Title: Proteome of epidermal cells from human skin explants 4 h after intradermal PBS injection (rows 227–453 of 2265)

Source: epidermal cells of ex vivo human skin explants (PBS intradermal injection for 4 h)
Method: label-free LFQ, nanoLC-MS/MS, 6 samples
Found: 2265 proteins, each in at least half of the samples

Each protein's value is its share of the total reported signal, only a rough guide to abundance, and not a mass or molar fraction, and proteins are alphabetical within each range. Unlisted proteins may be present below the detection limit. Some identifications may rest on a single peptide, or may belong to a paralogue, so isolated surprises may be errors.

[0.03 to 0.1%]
Symbol	Accession
ACTC1	P68032
ACTR2	P61160
AK2	P54819
AKR1A1	P14550
ALAD	P13716
ALDH3A1	P30838
ALDH3A2/ALDH3B2/ALDH3B1	P51648
ALDH7A1	P49419
ALDH9A1	P49189
ANXA7	P20073
ATP5PB	P24539
ATP6V1B2/ATP6V1B1	P21281
BICDL2	A1A5D9
CAND1	Q86VP6
CANX	P27824
CAPZB	P47756
CAT	P04040
CCAR2	Q8N163
CCT3	P49368
CCT5	P48643
CCT7	Q99832
CCT8	P50990
CLIP1	P30622
CNPY2	Q9Y2B0
COPB2	P35606
CORO1C	Q9ULV4
COX6B1	P14854
CPNE3/CPNE2/CPNE4/…	O75131
CSE1L	P55060
CTSD	P07339
CYB5R3	P00387
CYC1	P08574
DARS1	P14868
DDX46	Q7L014
DEK	P35659
DNPEP	Q9ULA0
DSTN	P60981
EEA1	Q15075
EGFR	P00533
EIF2S3/EIF2S3B	P41091
EIF3A	Q14152
EIF3D	O15371
EIF3F	O00303
EIF4G1/EIF4G3	Q04637
EIF4H	Q15056
EIF6	P56537
EML4	Q9HC35
ESYT1	Q9BSJ8
EWSR1	Q01844
FASN	P49327
FUBP1	Q96AE4
GAN	Q9H2C0
GC	P02774
GLG1	Q92896
GLUD1/GLUD2	P00367
GPD2	P43304
HEBP2	Q9Y5Z4
HMGB1/HMGB1P1	P09429
HNRNPA1/HNRNPA1L2	P09651
HNRNPH1	P31943
HNRNPR	O43390
HSD17B10	Q99714
HSPA4	P34932
HSPD1	P10809
KPNB1	Q14974
LAMP1	P11279
LCP1	P13796
LDHA	P00338
LGALSL	Q3ZCW2
LRRC47	Q8N1G4
LUC7L2	Q9Y383
LY6G6C	O95867
M6PR	P20645
MACF1	Q9UPN3
MSN/RDX	P26038
MT-CO2	P00403
MYOF	Q9NZM1
NACA	Q13765
NAP1L1	P55209
NCCRP1	Q6ZVX7
NDUFS1	P28331
NDUFS3	O75489
NECTIN4	Q96NY8
NHERF1	O14745
NIPSNAP3A/NIPSNAP3B	Q9UFN0
NME2/NME1/NME2P1	P22392
NONO	Q15233
NPEPPS/NPEPPSL1	P55786
NPM1	P06748
NPTN	Q9Y639
NUP155	O75694
PABPN1	Q86U42
PALMD	Q9NP74
PDCD4	Q53EL6
PDCD6	O75340
PDHA1/PDHA2	P08559
PDLIM1	O00151
PERP	Q96FX8
PGK1/PGK2	P00558
PGM2	Q96G03
PHB2	Q99623
POF1B	Q8WVV4
PPP1R12A	O14974
PPP1R13L	Q8WUF5
PPP1R14B	Q96C90
PPP2CA/PPP2CB	P67775
PPP2R1A/PPP2R1B	P30153
PRDX2	P32119
PRKDC	P78527
PSMB5	P28074
PSMC6	P62333
PSMD6	Q15008
RAB10/RAB13/RAB15	P61026
RAB2A	P61019
RAB5A	P20339
RAB6A/RAB6B/RAB39A	P20340
RAB7A	P51149
RNPEP	Q9H4A4
RPL12	P30050
RPL13	P26373
RPLP0/RPLP0P6	P05388
RPS5	P46782
RPS8	P62241
RUVBL2	Q9Y230
S100A7/S100A7A	P31151
SAFB	Q15424
SBSN	Q6UWP8
SCAMP2	O15127
SCARB2	Q14108
SDHA	P31040
SEPTIN2	Q15019
SF3B3	Q15393
SFPQ	P23246
SH3GL1/SH3GL2	Q99961
SOD1	P00441
SPINK5	Q9NQ38
SRSF3	P84103
SYNGR2	O43760
TBCA	O75347
TCP1	P17987
TECR	Q9NZ01
TGM3	Q08188
TKT	P29401
TLN1	Q9Y490
TSN	Q15631
TUBA4A	P68366
TUBB	P07437
USP5	P45974
VAMP3	Q15836
VARS1	P26640
VPS35	Q96QK1

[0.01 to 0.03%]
Gene name	Accession
ACAT1	P24752
ANKFY1	Q9P2R3
ANP32A/ANP32CP/ANP32D	P39687
APEX1	P27695
ARF4	P18085
BAG3	O95817
BCAT2	O15382
CAP1	Q01518
CASK	O14936
CCT4	P50991
CD44	P16070
CRYBG1	Q9Y4K1
CYB5R1	Q9UHQ9
EIF2S2	P20042
EPS8L2	Q9H6S3
FAM83H	Q6ZRV2
FKBP4	Q02790
FLII	Q13045
GATM	P50440
GNB2	P62879
GOLGA2	Q08379
GSTP1	P09211
HNRNPD	Q14103
IDH2	P48735
IVL	P07476
KPRP	Q5T749
KRT17	Q04695
LNPEP	Q9UIQ6
LSM3	P62310
LTA4H	P09960
MAPK1	P28482
NAGK	Q9UJ70
NAPRT	Q6XQN6
NARS1	O43776
NIBAN2	Q96TA1
PAFAH1B2	P68402
PDCD5	O14737
PDCD6IP	Q8WUM4
PDLIM2	Q96JY6
PFKL	P17858
PGLS	O95336
PLA2G4F	Q68DD2
PML	P29590
PPP3CA/PPP3CB	Q08209
PROM2	Q8N271
PSMA6	P60900
PSMA7/PSMA8	O14818
PSMD5	Q16401
PSME2	Q9UL46
PTGES3	Q15185
PYGB	P11216
QARS1	P47897
RAB14	P61106
RBM3	P98179
RCC2	Q9P258
RPL3	P39023
RPL36	Q9Y3U8
RPL5	P46777
RPN1	P04843
RPN2	P04844
RPS4X	P62701
RPS9	P46781
RRBP1	Q9P2E9
SART1	O43290
SCEL	O95171
SERBP1	Q8NC51
SSR4	P51571
ST13/ST13P4/ST13P5	P50502
STX7	O15400
SUMF2	Q8NBJ7
TALDO1	P37837
TOM1	O60784
TTLL12	Q14166
TUFM	P49411
TUFT1	Q9NNX1
TXN	P10599